Effect of extracellular α-ketoglutarate on human 8988T pancreatic cancer cell metabolites, negative mode

Human 8988T pancreatic ductal adenocarcinoma cells were given 1 mM α-ketoglutarate as its disodium salt for 3 hours and compared with cells given the methyl acetate vehicle. Cell membranes are often assumed to be impermeable to α-ketoglutarate, which is why esterified versions are commonly used; the study reports, contrary to this assumption, that many cell lines import the free acid. Extracts were profiled by negative-mode HILIC LC-MS.

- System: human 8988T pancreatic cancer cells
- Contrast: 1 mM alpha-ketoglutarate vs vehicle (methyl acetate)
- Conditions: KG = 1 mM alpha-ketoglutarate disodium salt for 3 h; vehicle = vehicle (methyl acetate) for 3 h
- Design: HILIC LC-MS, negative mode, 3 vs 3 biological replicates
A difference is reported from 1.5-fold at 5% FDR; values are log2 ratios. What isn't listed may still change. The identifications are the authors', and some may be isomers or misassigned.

Of 68 compounds tested, 2 were higher and 1 lower in “KG” than in “vehicle”.

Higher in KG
name	log2 ratio	consistent replicates
2-Oxoglutaric acid	+5.0	3/3
Succinic acid	+2.6	3/3

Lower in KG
molecule	log2 ratio	consistent replicates
Cystine	-1.7	3/3

The large rise in intracellular 2-oxoglutarate shows that the unesterified acid enters these cells. Succinate, which α-ketoglutarate-dependent dioxygenases produce when they decarboxylate their co-substrate, rises along with it. Cystine falls.